# Q8SD55 (PHIKZ107) in Pseudomonas phage phiKZ

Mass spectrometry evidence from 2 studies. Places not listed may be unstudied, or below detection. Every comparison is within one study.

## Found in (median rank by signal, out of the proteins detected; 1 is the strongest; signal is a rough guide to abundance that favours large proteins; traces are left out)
cultured cells (Pseudomonas aeruginosa with Pseudomonas phage phiKZ) [rank 800 of 3000 (2 studies, 430 to 1200)]

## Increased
phiKZ infection (5 min) vs uninfected, without Juk [Pseudomonas aeruginosa cells grown in culture]: 13x (n=3)

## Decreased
Juk-expressing vs Juk-lacking cells, both infected with phiKZ for 5 min [Pseudomonas aeruginosa cells grown in culture]: 3.8x (n=3)